== Caenorhabditis elegans RRM domain-containing protein (CELE_R09B3.2) ==

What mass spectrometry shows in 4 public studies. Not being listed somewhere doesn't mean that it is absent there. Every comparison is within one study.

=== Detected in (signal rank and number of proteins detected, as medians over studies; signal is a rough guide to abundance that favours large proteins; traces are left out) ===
whole body  rank 680 of 5100 (3 studies, 400 to 1500)
larva  rank 1400 of 3300 (1 study)

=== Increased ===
day 5 vs day 1 of adulthood, wild type — whole adult C. elegans worms — 2.7× (n=4)
day 15 vs day 1 of adulthood, wild type — whole adult C. elegans worms — 2.2× (n=4)

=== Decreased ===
adult day 12 vs adult day 2, both control RNAi — whole adult Caenorhabditis elegans worms fed E. coli HT115 — 1.5× (n=5)